**Sus scrofa BOD1L1 (Biorientation of chromosomes in cell division 1 like 1)**

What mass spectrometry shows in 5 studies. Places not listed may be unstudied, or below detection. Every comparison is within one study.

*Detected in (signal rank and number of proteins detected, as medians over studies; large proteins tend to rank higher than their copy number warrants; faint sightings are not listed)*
  pancreas	#1500 of 6000 (1 study)
  lung	#3400 of 6100 (1 study)
  endometrium	#3100 of 5100 (1 study)
  pancreatic ductal organoids	#4300 of 8300 (1 study)
  left ventricle	#3400 of 5000 (1 study)